**carbonic anhydrase 2 (XP_001927840.1) in Sus scrofa**

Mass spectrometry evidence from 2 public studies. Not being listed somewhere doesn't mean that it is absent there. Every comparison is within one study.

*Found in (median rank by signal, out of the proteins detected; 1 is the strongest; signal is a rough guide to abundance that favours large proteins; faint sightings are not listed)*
skeletal muscle — rank 620 of 2100 (1 study)
heart — rank 660 of 1300 (2 studies, 460 to 880)
triceps brachii muscle — rank 610 of 950 (1 study)